Rattus norvegicus Pam (Peptidylglycine alpha-amidating monooxygenase) [P14925]

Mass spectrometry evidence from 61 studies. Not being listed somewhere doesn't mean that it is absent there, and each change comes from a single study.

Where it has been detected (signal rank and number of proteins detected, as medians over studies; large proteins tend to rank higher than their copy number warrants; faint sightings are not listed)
- right atrium | rank 65 of 5700 (1 study)
- left atrium | rank 82 of 5600 (1 study)
- neurointermediate lobe of pituitary | rank 120 of 7400 (2 studies, 110 to 130)
- hypothalamus | rank 42 of 77 (1 study)
- saliva | rank 140 of 360 (1 study)
- cerebrospinal fluid | rank 270 of 730 (2 studies, 220 to 310)
- cultured neuronal cells | rank 900 of 6300 (1 study)
- INS-1E cells | rank 960 of 6300 (2 studies, 390 to 1500)
- cardiac fibroblasts | rank 640 of 2800 (1 study)
- urine | rank 560 of 1900 (1 study)
- cardiomyocytes | rank 820 of 4000 (3 studies, 730 to 1100)
- submandibular gland | rank 910 of 4700 (1 study)
- atrial cardiomyocytes | rank 890 of 4400 (1 study)
- Sertoli cells | rank 1100 of 4400 (1 study)
- heart | rank 1300 of 4400 (7 studies, 310 to 3200)
- right ventricle | rank 1500 of 5300 (1 study)
- lateral septum | rank 1200 of 3800 (1 study)
- frontal cortex | rank 1700 of 5800 (2 studies, 1700 to 1800)
- medial amygdala | rank 1600 of 4500 (1 study)
- brain | rank 1800 of 5700 (2 studies, 1700 to 1900)
- left ventricle | rank 1800 of 5400 (1 study)
- nucleus accumbens | rank 1900 of 5900 (2 studies, 1200 to 2600)
- cardiomyocyte-neuron co-culture | rank 1300 of 2500 (1 study)
- hippocampus | rank 2000 of 4600 (8 studies, middle half 1600 to 2500)
- INS-1 832/13 cells | rank 1700 of 3200 (1 study)
- primitive heart tube | rank 2600 of 7100 (1 study)
- bone marrow mesenchymal stromal cells | rank 2700 of 7300 (1 study)
- spermatids | rank 2200 of 4200 (1 study)
- medial prefrontal cortex | rank 2300 of 4500 (1 study)
- spermatocytes | rank 2300 of 4300 (1 study)
- spinal cord | rank 2800 of 5500 (4 studies, 1500 to 4700)
- PC12 cells | rank 2300 of 3600 (1 study)
- heart left ventricle | rank 2300 of 3400 (3 studies, 1300 to 2500)
- R28 cells | rank 2600 of 4200 (1 study)
- INS-1 cells | rank 2900 of 5000 (1 study)

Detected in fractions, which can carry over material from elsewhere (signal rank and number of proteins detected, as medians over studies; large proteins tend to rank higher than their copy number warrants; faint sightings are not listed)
- INS-1E cells, membranes | rank 260 of 9300 (1 study)
- cultured neuronal cells, culture medium | rank 260 of 2900 (1 study)
- neonatal ventricular myocytes, culture medium | rank 180 of 620 (1 study)
- PC12 cells, culture medium | rank 340 of 1200 (1 study)
- INS-1E cells, nucleus | rank 960 of 9300 (1 study)
- hippocampus, synaptoneurosomes | rank 900 of 3800 (1 study)
- frontal cortex, synaptosomes | rank 1300 of 6700 (1 study)
- INS-1E cells, cytoplasm | rank 1800 of 6800 (1 study)
- L6 myoblasts, membranes | rank 1700 of 6200 (1 study)

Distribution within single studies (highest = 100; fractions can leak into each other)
- right atrium 100, left atrium 94, right ventricle 3, left ventricle 2
- fractions of INS-1E cells: membranes 100, whole 65, nucleus 33, cytoplasm 9

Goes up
- VAMP7 knockout vs wild type [secreted proteins in the culture medium of rat PC12 cells]: 2.6x (n=3)

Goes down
- thapsigargin 200 nM (16 h) vs untreated [rat INS-1E insulinoma cells]: 1.5x (n=2)
- thapsigargin 200 nM (24 h) vs untreated [rat INS-1E insulinoma cells]: 1.7x (n=2)
- Tbx18 transduction vs GFP transduction [neonatal rat ventricular myocytes in culture]: 1.8x (n=5)

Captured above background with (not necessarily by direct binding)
- UV crosslinking vs no UV, after pacSph labelling [streptavidin pull-downs of pacSph-labelled sphingolipid-protein complexes from Sgpl1-knockout rat Ins1E cells]: 4.5x (n=4, technical repeats)
- PDE3A1-mCherry pull-down vs mCherry alone [RFP-Trap pull-downs from neonatal rat ventricular myocytes]: quantified only in PDE3A1 bait (n=3)

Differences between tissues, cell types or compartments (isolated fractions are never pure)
- defect callus with scaffold vs contralateral bone, non-diabetic rats, 21 days [femoral bone tissue of rats]: 2.1x lower (n=4)
- defect callus with scaffold vs contralateral bone, diabetic rats, 21 days [femoral bone tissue of rats]: 1.6x lower (n=4)
- cytoplasm vs total lysate [Rattus norvegicus INS-1E cells]: 8x lower (n=3)
- nucleus vs total lysate [Rattus norvegicus INS-1E cells]: 1.9x lower (n=3)
- left atrium vs left ventricle [heart tissue of rats]: 48x higher (n=3)
- right atrium vs right ventricle [heart tissue of rats]: 37x higher (n=3)